== Danio rerio atp13a1 (Endoplasmic reticulum transmembrane helix translocase) ==

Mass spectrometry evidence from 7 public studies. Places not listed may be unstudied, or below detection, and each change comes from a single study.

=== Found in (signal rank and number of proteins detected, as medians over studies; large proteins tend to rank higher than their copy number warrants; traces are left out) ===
- sperm; #1600 of 4700 (1 study)
- embryo; #2000 of 5700 (2 studies, 1000 to 3000)
- liver; #2000 of 5200 (1 study)
- PAC2 cells; #3100 of 6400 (1 study)
- larva; #3400 of 6000 (1 study)
- larval trunk; #3800 of 5700 (1 study)